## Leaf proteome of tetraploid Robinia pseudoacacia seedlings at ambient CO2, sprayed with water [1-259 of 1559]

Leaves were taken from potted two-year-old tetraploid black locust (Robinia pseudoacacia) seedlings. The seedlings were grown in a growth chamber at normal atmospheric CO2 and sprayed with water, as the control for a high-CO2 experiment. Black locust has no well-annotated proteome of its own, so proteins were identified against sequences from related legumes of the robinioid clade, mainly Lotus japonicus, and the names come from those homologues.

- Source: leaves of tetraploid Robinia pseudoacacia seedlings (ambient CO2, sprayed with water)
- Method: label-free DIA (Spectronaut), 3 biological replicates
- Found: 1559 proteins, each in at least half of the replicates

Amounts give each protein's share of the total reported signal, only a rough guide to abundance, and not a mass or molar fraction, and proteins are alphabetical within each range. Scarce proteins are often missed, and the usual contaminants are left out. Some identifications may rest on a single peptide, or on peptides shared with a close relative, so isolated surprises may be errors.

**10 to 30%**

| Gene name | Protein name |
| --- | --- |
| rbcL | Ribulose bisphosphate carboxylase large chain |

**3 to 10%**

| Id | Protein name | Matched species |
| --- | --- | --- |
| I3SZ70 | PsbP domain-containing protein | Lotus japonicus |
| psbD | Photosystem II D2 protein | Lotus japonicus |
| rbcS | Ribulose bisphosphate carboxylase small subunit | Robinia pseudoacacia |

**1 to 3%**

| Id | Name | Organism |
| --- | --- | --- |
| A0A1C7D4C6 | Photosystem I P700 chlorophyll a apoprotein A1 | Robinia pseudoacacia |
| A0A6H0EHP1 | Photosystem II CP43 reaction center protein | Sesbania grandiflora |
| A0A6H0EHR0 | Photosystem I P700 chlorophyll a apoprotein A2 | Sesbania grandiflora |
| atpA | ATP synthase subunit alpha, chloroplastic | Sesbania cannabina |
| I3S6P0 | Histone H2B | Lotus japonicus |
| I3SIW2 | Chlorophyll a-b binding protein, chloroplastic | Lotus japonicus |
| I3SL14 | 16 kDa subunit of oxygen evolving system of photosystem II | Lotus japonicus |
| I3STB2 | Photosystem I reaction center subunit II, chloroplastic | Lotus japonicus |
| I3SU98 | Cytochrome b559 subunit alpha | Lotus japonicus |
| psaB | Photosystem I P700 chlorophyll a apoprotein A2 | Lotus japonicus |
| psbA | Photosystem II protein D1 | Lotus japonicus |
| psbB | Photosystem II CP47 reaction center protein | Robinia pseudoacacia |

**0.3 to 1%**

| Id | Description | Matched species |
| --- | --- | --- |
| A0A6H0EIT5 | Ribulose bisphosphate carboxylase large chain | Sesbania grandiflora |
| atp1 | ATP synthase subunit alpha | Lotus japonicus |
| atpB | ATP synthase subunit beta, chloroplastic | Sesbania cannabina |
| I3RZ73 | Plastoquinol--plastocyanin reductase | Lotus japonicus |
| I3S050 | Chlorophyll a-b binding protein, chloroplastic | Lotus japonicus |
| I3S0P7 | Methylthioribose-1-phosphate isomerase | Lotus japonicus |
| I3S161 | ADP/ATP translocase | Lotus japonicus |
| I3S7C6 | Non-specific lipid-transfer protein | Lotus japonicus |
| I3SG51 | TCTP domain-containing protein | Lotus japonicus |
| I3SH82 | (S)-2-hydroxy-acid oxidase | Lotus japonicus |
| I3SQA4 | Thioredoxin-dependent peroxiredoxin | Lotus japonicus |
| I3SRF4 | Glycine cleavage system H protein | Lotus japonicus |
| I3SSA4 | Photosystem II 22 kDa protein, chloroplastic | Lotus japonicus |
| I3SU29 | 33 kDa subunit of oxygen evolving system of photosystem II | Lotus japonicus |
| I3SU75 | Histone H4 | Lotus japonicus |
| I3SUU7 | Fructose-bisphosphate aldolase | Lotus japonicus |
| I3SYQ7 | Glyceraldehyde-3-phosphate dehydrogenase | Lotus japonicus |
| I3T2T9 | 33 kDa subunit of oxygen evolving system of photosystem II | Lotus japonicus |
| I3TAC8 | Photosystem I reaction center subunit VI | Lotus japonicus |
| petA | Cytochrome f | Robinia pseudoacacia |
| psbH | Photosystem II reaction center protein H | Robinia pseudoacacia |
| Q06AS1 | Histone H3 | Robinia pseudoacacia |
| sodCc | Superoxide dismutase | Lotus japonicus |

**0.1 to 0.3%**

| Gene or accession | Protein | Matched species |
| --- | --- | --- |
| A0A068FRN2 | Elongation factor 1 alpha | Robinia pseudoacacia |
| A0A0U2BYX2 | Aquaporin TIP11 | Robinia pseudoacacia |
| A0A1B2BI41 | Heat shock 70 cognate | Robinia pseudoacacia |
| A0A1B2BI42 | 14-3-3g2 | Robinia pseudoacacia |
| A0A1C7D4A6 | Cytochrome b559 subunit beta | Robinia pseudoacacia |
| A0A249Y5I1 | Ribulose bisphosphate carboxylase large chain | Sesbania cannabina |
| atpA | ATP synthase subunit alpha, chloroplastic | Robinia pseudoacacia |
| atpB | ATP synthase subunit beta, chloroplastic | Robinia pseudoacacia |
| atpE | ATP synthase epsilon chain, chloroplastic | Robinia pseudoacacia |
| atpF | ATP synthase subunit b, chloroplastic | Robinia pseudoacacia |
| cat1 | Catalase | Lotus japonicus |
| cbl1 | Calcium binding protein | Sesbania rostrata |
| DHAR | Dehydroascorbate reductase | Lotus japonicus |
| I3RZZ4 | Photosystem II reaction center Psb28 protein | Lotus japonicus |
| I3S0H9 | NAD(P)-bd_dom domain-containing protein | Lotus japonicus |
| I3S284 | Malate dehydrogenase | Lotus japonicus |
| I3S358 | (S)-2-hydroxy-acid oxidase | Lotus japonicus |
| I3S3D3 | Nucleoside diphosphate kinase | Lotus japonicus |
| I3S3H0 | glycerate dehydrogenase | Lotus japonicus |
| I3S4F2 | Bet_v_1 domain-containing protein | Lotus japonicus |
| I3S4F4 | glutathione transferase | Lotus japonicus |
| I3S5Q3 | 14_3_3 domain-containing protein | Lotus japonicus |
| I3S5U0 | Translation elongation factor EFTu/EF1A C-terminal domain-containing protein | Lotus japonicus |
| I3S5Z3 | Photosystem I reaction center subunit V, chloroplastic | Lotus japonicus |
| I3S600 | PKS_ER domain-containing protein | Lotus japonicus |
| I3S7A3 | UBC core domain-containing protein | Lotus japonicus |
| I3S8D7 | PDZ domain-containing protein | Lotus japonicus |
| I3S8J3 | Pyr_redox_2 domain-containing protein | Lotus japonicus |
| I3S9M2 | Cytochrome b5 heme-binding domain-containing protein | Lotus japonicus |
| I3SAD3 | Thioredoxin-dependent peroxiredoxin | Lotus japonicus |
| I3SBV2 | Epimerase domain-containing protein | Lotus japonicus |
| I3SC75 | Uncharacterized protein | Lotus japonicus |
| I3SCI1 | Peptidylprolyl isomerase | Lotus japonicus |
| I3SCX2 | Malate dehydrogenase | Lotus japonicus |
| I3SDB5 | Profilin | Lotus japonicus |
| I3SE78 | Adenosine kinase | Lotus japonicus |
| I3SH79 | Uncharacterized protein | Lotus japonicus |
| I3SIM1 | TPM_phosphatase domain-containing protein | Lotus japonicus |
| I3SJ10 | 20 kDa chaperonin, chloroplastic | Lotus japonicus |
| I3SJ25 | Peptidylprolyl isomerase | Lotus japonicus |
| I3SJC7 | ADP/ATP translocase | Lotus japonicus |
| I3SJS4 | Thioredoxin domain-containing protein | Lotus japonicus |
| I3SK98 | Actin | Lotus japonicus |
| I3SKJ5 | Ribulose bisphosphate carboxylase/oxygenase activase AAA helical domain-containing protein | Lotus japonicus |
| I3SKT1 | Inorganic diphosphatase | Lotus japonicus |
| I3SLE1 | PKS_ER domain-containing protein | Lotus japonicus |
| I3SM33 | Histone H2A | Lotus japonicus |
| I3SMI3 | Chlorophyll a-b binding protein, chloroplastic | Lotus japonicus |
| I3SN06 | Chlorophyll a-b binding protein, chloroplastic | Lotus japonicus |
| I3SP25 | PKS_ER domain-containing protein | Lotus japonicus |
| I3SPL4 | Aminotran_1_2 domain-containing protein | Lotus japonicus |
| I3SRL0 | Peptidyl-prolyl cis-trans isomerase | Lotus japonicus |
| I3SRU8 | Cytochrome b-c1 complex subunit 7 | Lotus japonicus |
| I3SSE7 | Aminomethyltransferase | Lotus japonicus |
| I3SSS7 | NADH dehydrogenase [ubiquinone] 1 alpha subcomplex subunit 6 | Lotus japonicus |
| I3SST8 | Phosphopentokinase | Lotus japonicus |
| I3SVI9 | Aldedh domain-containing protein | Lotus japonicus |
| I3SXL3 | Bet_v_1 domain-containing protein | Lotus japonicus |
| I3SY17 | Serine hydroxymethyltransferase | Lotus japonicus |
| I3SYN6 | Aminotran_1_2 domain-containing protein | Lotus japonicus |
| I3SYP8 | RuBisCO large subunit-binding protein subunit alpha, chloroplastic | Lotus japonicus |
| I3SYT9 | Patatin | Lotus japonicus |
| I3SZE9 | EF-hand domain-containing protein | Lotus japonicus |
| I3T0E0 | Chlorophyll a-b binding protein, chloroplastic | Lotus japonicus |
| I3T0F4 | Fructose-bisphosphate aldolase | Lotus japonicus |
| I3T0H5 | ACT domain-containing protein ACR | Lotus japonicus |
| I3T2L8 | D-fructose-1,6-bisphosphate 1-phosphohydrolase | Lotus japonicus |
| I3T321 | 14_3_3 domain-containing protein | Lotus japonicus |
| I3T4F8 | Uncharacterized protein | Lotus japonicus |
| I3T7A0 | Chlorophyll a-b binding protein, chloroplastic | Lotus japonicus |
| I3T832 | Peroxidase | Lotus japonicus |
| I3T8F2 | Peroxidase | Lotus japonicus |
| I3T8P4 | Phosphoglycerate kinase | Lotus japonicus |
| I3TAN7 | Ubiquitin | Lotus japonicus |
| Lj-HIR1 | Hypersensitive-induced response protein | Lotus japonicus |
| O22618 | Aspartate aminotransferase | Lotus corniculatus |
| O24330 | Phosphoglycerate kinase | Robinia pseudoacacia |
| petB | Cytochrome b6 | Robinia pseudoacacia |
| psaC | Photosystem I iron-sulfur center | Lotus japonicus |
| psbE | Cytochrome b559 subunit alpha | Lotus japonicus |
| Q42372 | Bark agglutinin I polypeptide B | Robinia pseudoacacia |
| Q58ZE9 | Elongation factor 1-alpha | Lotus corniculatus |
| Q5QKQ5 | Glutamine synthetase | Lotus japonicus |
| Q6W2J3 | VDAC1.3 | Lotus japonicus |
| SAMS | S-adenosylmethionine synthase | Robinia pseudoacacia |
| sodA | Superoxide dismutase | Lotus japonicus |

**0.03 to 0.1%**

| Gene or accession | Protein | Organism |
| --- | --- | --- |
| A0A068FKL6 | Actin protein | Robinia pseudoacacia |
| A0A0U2BZJ5 | Aquaporin PIP13 | Robinia pseudoacacia |
| A0A1B2BI34 | 14-3-3g1 | Robinia pseudoacacia |
| A0A291NHK4 | Chalcone synthase | Lotus filicaulis |
| A0A291NHL3 | F3H | Lotus sessilifolius |
| AAT | Aspartate aminotransferase | Lotus japonicus |
| Aldh1 | Aldehyde dehydrogenase 1 | Lotus corniculatus |
| B0BLI2 | 40S ribosomal protein S25 | Lotus japonicus |
| B5SV85 | Cysteine protease-like protein | Robinia pseudoacacia |
| B6S395 | Chalcone synthase | Robinia pseudoacacia |
| CCD7 | CCD7-like protein | Lotus japonicus |
| GGF | Ferredoxin-dependent glutamate synthase | Securigera parviflora |
| GLN1 | Glutamine synthetase cytosolic isozyme | Lotus japonicus |
| GS2 | Glutamate--ammonia ligase | Securigera parviflora |
| GS3 | Glutamine synthetase | Securigera parviflora |
| I3RZ63 | Proteasome subunit alpha type | Lotus japonicus |
| I3RZK1 | SGNH hydrolase-type esterase domain-containing protein | Lotus japonicus |
| I3S006 | DnaJ_C domain-containing protein | Lotus japonicus |
| I3S072 | Peptidylprolyl isomerase | Lotus japonicus |
| I3S0B9 | PAP_fibrillin domain-containing protein | Lotus japonicus |
| I3S0W6 | Proteasome subunit alpha type | Lotus japonicus |
| I3S1K1 | ATP synthase subunit O, mitochondrial | Lotus japonicus |
| I3S1Q2 | Oxidored_FMN domain-containing protein | Lotus japonicus |
| I3S256 | Fructose-bisphosphate aldolase | Lotus japonicus |
| I3S257 | Thioredoxin domain-containing protein | Lotus japonicus |
| I3S2A7 | Ribosomal protein S11 | Lotus japonicus |
| I3S2E6 | 40S ribosomal protein S18 | Lotus japonicus |
| I3S2T1 | VOC domain-containing protein | Lotus japonicus |
| I3S2U9 | Cytochrome b5 heme-binding domain-containing protein | Lotus japonicus |
| I3S2X5 | DLH domain-containing protein | Lotus japonicus |
| I3S322 | PsbP domain-containing protein | Lotus japonicus |
| I3S387 | Amine oxidase | Lotus japonicus |
| I3S585 | Protein CASP | Lotus japonicus |
| I3S5E3 | Glutathione S-transferase | Lotus japonicus |
| I3S5F7 | Bet_v_1 domain-containing protein | Lotus japonicus |
| I3S6E3 | HATPase_c domain-containing protein | Lotus japonicus |
| I3S7B9 | D-fructose-1,6-bisphosphate 1-phosphohydrolase | Lotus japonicus |
| I3S7F6 | Cytochrome c domain-containing protein | Lotus japonicus |
| I3S8A9 | 30S ribosomal protein S8, chloroplastic | Lotus japonicus |
| I3S8Y9 | CAAD domain-containing protein | Lotus japonicus |
| I3S940 | Lipocln_cytosolic_FA-bd_dom domain-containing protein | Lotus japonicus |
| I3S9T1 | Gp_dh_N domain-containing protein | Lotus japonicus |
| I3SA79 | Peroxidase | Lotus japonicus |
| I3SAX6 | Thioredoxin domain-containing protein | Lotus japonicus |
| I3SDI1 | DLH domain-containing protein | Lotus japonicus |
| I3SDR1 | Eukaryotic translation initiation factor 5A | Lotus japonicus |
| I3SDR5 | Methyltransf_11 domain-containing protein | Lotus japonicus |
| I3SDS2 | CAAD domain-containing protein | Lotus japonicus |
| I3SDU3 | PKS_ER domain-containing protein | Lotus japonicus |
| I3SEB3 | Allene-oxide cyclase | Lotus japonicus |
| I3SER8 | 60S acidic ribosomal protein P0 | Lotus japonicus |
| I3SET5 | Glutaredoxin-dependent peroxiredoxin | Lotus japonicus |
| I3SF69 | ATP-dependent Clp protease proteolytic subunit | Lotus japonicus |
| I3SFA8 | Malate dehydrogenase | Lotus japonicus |
| I3SFE2 | Ldh_1_C domain-containing protein | Lotus japonicus |
| I3SG02 | Uncharacterized protein | Lotus japonicus |
| I3SG41 | Acyl carrier protein | Lotus japonicus |
| I3SGH8 | Uncharacterized protein | Lotus japonicus |
| I3SHF8 | AB hydrolase-1 domain-containing protein | Lotus japonicus |
| I3SI06 | 14_3_3 domain-containing protein | Lotus japonicus |
| I3SI74 | PGR5-like protein 1A, chloroplastic | Lotus japonicus |
| I3SJ13 | Peptidase_M41 domain-containing protein | Lotus japonicus |
| I3SJD0 | caffeate O-methyltransferase | Lotus japonicus |
| I3SJI7 | KH type-2 domain-containing protein | Lotus japonicus |
| I3SK63 | Glyco_hydro_18 domain-containing protein | Lotus japonicus |
| I3SK75 | Bet_v_1 domain-containing protein | Lotus japonicus |
| I3SKR0 | RNA helicase | Lotus japonicus |
| I3SKZ9 | (1->3)-beta-glucan endohydrolase | Lotus japonicus |
| I3SLN7 | 50S ribosomal protein L5, chloroplastic | Lotus japonicus |
| I3SLY6 | RRM domain-containing protein | Lotus japonicus |
| I3SMJ9 | Clp R domain-containing protein | Lotus japonicus |
| I3SMY5 | Nascent polypeptide-associated complex subunit beta | Lotus japonicus |
| I3SNP5 | Nucleoside diphosphate kinase | Lotus japonicus |
| I3SPC4 | Proteasome subunit beta | Lotus japonicus |
| I3SPS5 | LRRNT_2 domain-containing protein | Lotus japonicus |
| I3SQ57 | Thylakoid lumenal 17.9 kDa protein, chloroplastic | Lotus japonicus |
| I3SQJ1 | Uncharacterized protein | Lotus japonicus |
| I3SR52 | Pectinesterase | Lotus japonicus |
| I3SR66 | Ribosomal_L11_N domain-containing protein | Lotus japonicus |
| I3SS10 | Nucleoside diphosphate kinase | Lotus japonicus |
| I3SS87 | Short-chain dehydrogenase TIC 32, chloroplastic | Lotus japonicus |
| I3SSM7 | Thylakoid lumenal 15 kDa protein 1, chloroplastic | Lotus japonicus |
| I3SSY8 | ATP:AMP phosphotransferase | Lotus japonicus |
| I3STD3 | Chalcone-flavonone isomerase family protein | Lotus japonicus |
| I3STG7 | Cytochrome b5 heme-binding domain-containing protein | Lotus japonicus |
| I3SU87 | CBS domain-containing protein | Lotus japonicus |
| I3SUT5 | Triosephosphate isomerase | Lotus japonicus |
| I3SVX2 | Uncharacterized protein | Lotus japonicus |
| I3SW64 | Gp_dh_N domain-containing protein | Lotus japonicus |
| I3SW82 | Glucose-1-phosphate adenylyltransferase | Lotus japonicus |
| I3SWS6 | Aldo_ket_red domain-containing protein | Lotus japonicus |
| I3SXW9 | Protein-methionine-S-oxide reductase | Lotus japonicus |
| I3SY00 | NAD(P)-binding domain-containing protein | Lotus japonicus |
| I3SYN8 | 40S ribosomal protein S26 | Lotus japonicus |
| I3SYV8 | PHB domain-containing protein | Lotus japonicus |
| I3SZ07 | Histone H2A | Lotus japonicus |
| I3SZG4 | Triosephosphate isomerase | Lotus japonicus |
| I3SZH0 | PLAT domain-containing protein | Lotus japonicus |
| I3T008 | Fe2OG dioxygenase domain-containing protein | Lotus japonicus |
| I3T024 | Malate dehydrogenase | Lotus japonicus |
| I3T042 | Peptidase_M16_C domain-containing protein | Lotus japonicus |
| I3T0P3 | Lactoylglutathione lyase | Lotus japonicus |
| I3T106 | ZnF_CDGSH domain-containing protein | Lotus japonicus |
| I3T173 | L-ascorbate peroxidase | Lotus japonicus |
| I3T1C3 | NAD(P)H-quinone oxidoreductase subunit S, chloroplastic | Lotus japonicus |
| I3T1Y1 | Oxidored_FMN domain-containing protein | Lotus japonicus |
| I3T4E2 | RRM domain-containing protein | Lotus japonicus |
| I3T5W1 | EF1_GNE domain-containing protein | Lotus japonicus |
| I3T625 | Ribosomal protein | Lotus japonicus |
| I3T6D5 | ADP/ATP translocase | Lotus japonicus |
| I3T6E8 | Carbonic anhydrase | Lotus japonicus |
| I3T6L8 | Lactoylglutathione lyase | Lotus japonicus |
| I3T6Q9 | NAD(P)H dehydrogenase (quinone) | Lotus japonicus |
| I3T759 | phosphoglycolate phosphatase | Lotus japonicus |
| I3T796 | Cytochrome c oxidase subunit 5C | Lotus japonicus |
| I3T869 | S10_plectin domain-containing protein | Lotus japonicus |
| I3T9H5 | Peptidylprolyl isomerase | Lotus japonicus |
| I3T9M5 | PsbP domain-containing protein | Lotus japonicus |
| MTN | 5'-methylthioadenosine nucleosidase | Robinia pseudoacacia |
| petD | Cytochrome b6-f complex subunit 4 | Lotus japonicus |
| pi1 | Protease inhibitor | Sesbania rostrata |
| psbA | PsbA | Sesbania punicea |
| PTR3 | Pterocarpan reductase | Lotus japonicus |
| Q40213 | Ras-related protein Rab7 | Lotus japonicus |
| Q45FF1 | Pyridoxine biosynthesis protein | Lotus japonicus |
| Q56VS3 | Glutathione peroxidase | Lotus japonicus |
| Q6W2J4 | VDAC1.2 | Lotus japonicus |
| rab2A | RAB2A | Lotus japonicus |
| rbcL | Ribulose bisphosphate carboxylase large chain | Gliricidia sepium |
| rps19 | Small ribosomal subunit protein uS19c | Lotus japonicus |
| srha1 | Plasma membrane ATPase | Sesbania rostrata |
| tctp | Translationally-controlled tumor protein-like protein | Robinia pseudoacacia |
| THI1 | Thiamine thiazole synthase, chloroplastic | Lotus japonicus |
| VP1 | H(+)-exporting diphosphatase | Lotus corniculatus |

Rubisco large and small subunits lead the list, followed by photosystem II core proteins (D1, D2, CP43, CP47), photosystem I apoproteins and oxygen-evolving complex subunits. This is the profile expected of green leaf tissue. Photorespiratory enzymes such as glycolate oxidase and the glycine cleavage H protein also rank high.